Escherichia coli yqaB, Fructose-1-phosphate phosphatase YqaB [P77475]

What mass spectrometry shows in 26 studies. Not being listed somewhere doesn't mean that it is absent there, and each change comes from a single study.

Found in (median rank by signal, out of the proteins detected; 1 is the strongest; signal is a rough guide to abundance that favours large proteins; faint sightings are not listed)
  cultured cells (Escherichia coli with Piromyces finnis)  rank 850 of 1600 (1 study)
  cultured cells (Escherichia coli with Escherichia virus T7)  rank 1400 of 2700 (1 study)
  cultured cells  rank 1200 of 2000 (22 studies, middle half 1000 to 1500)

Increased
  Escherichia coli W3110 Δrha cells carrying a rhamnose-inducible expression vector, grown in LB | periplasmic hGH production (DsbA signal peptide) vs empty vector | quantified only in DsbA-hGH (n=3)
  Escherichia coli W3110 Δrha cells carrying a rhamnose-inducible expression vector, grown in LB | periplasmic hGH production (OmpA signal peptide) vs empty vector | quantified only in OmpA-hGH (n=3)
  Escherichia coli ATCC 25922 grown to early stationary phase in Mueller-Hinton broth | nitroxoline-resistant mutant M1 vs wild type | 1.5-fold (n=4)
  Escherichia coli ATCC 25922 grown to early stationary phase in Mueller-Hinton broth | nitroxoline-resistant mutant M7 vs wild type | 1.7-fold (n=4)
  Escherichia coli K-12 MG1655 cultures | lon E240K suppressor vs rnpA49 parent, both at 40 C | 1.7-fold (n=2)
  Escherichia coli K-12 MG1655 cultures | 5x rnpA49 amplification vs rnpA49 parent, both at 40 C | 1.4-fold (n=2)
  Escherichia coli BW25113 cells grown in M9 minimal medium | glucose plus casamino acids vs glucose only, wild type | 1.8-fold (n=3)
  Escherichia coli BW25113 cells grown in M9 minimal medium | glucose plus casamino acids vs glucose only, argR deletion | 2-fold (n=3)